## PSMB3 Proteasome subunit beta in Macaca mulatta

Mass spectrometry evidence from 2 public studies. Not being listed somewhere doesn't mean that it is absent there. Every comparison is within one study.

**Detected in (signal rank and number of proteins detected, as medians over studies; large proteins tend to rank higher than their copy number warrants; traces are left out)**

- seminal plasma  no. 480 of 1600 (1 study)
- thymus  no. 1200 of 6800 (1 study)
- adrenal gland  no. 1300 of 7100 (1 study)
- liver  no. 1100 of 4900 (1 study)
- duodenum  no. 1400 of 5900 (1 study)
- cecum  no. 1500 of 6500 (1 study)
- spleen  no. 1600 of 6400 (1 study)
- fallopian tube  no. 1600 of 6400 (1 study)
- ileocecum  no. 1600 of 5300 (1 study)
- pituitary gland  no. 1900 of 7200 (1 study)
- skin of back  no. 1700 of 5300 (1 study)
- lung  no. 1800 of 6200 (1 study)
- kidney  no. 1800 of 5900 (1 study)
- frontal pole  no. 1900 of 6000 (1 study)
- hippocampus  no. 1800 of 5800 (1 study)
- skeletal muscle  no. 1100 of 2000 (1 study)
- heart  no. 1600 of 3300 (1 study)
- uterus  no. 1900 of 4800 (1 study)
- facial skin  no. 1600 of 3400 (1 study)
- thyroid gland  no. 2000 of 5000 (1 study)
- superior temporal gyrus  no. 2300 of 6000 (1 study)
- pancreas  no. 2200 of 5300 (1 study)
- stomach  no. 2500 of 6600 (1 study)
- aortic arch  no. 2200 of 4800 (1 study)
- hypothalamus  no. 2600 of 6100 (1 study)
- ovary  no. 2300 of 4400 (1 study)
- femoral vein  no. 2000 of 3300 (1 study)
- femoral artery  no. 2200 of 3500 (1 study)
- supramarginal gyrus  no. 3100 of 6200 (1 study)
- carotid artery  no. 2700 of 4500 (1 study)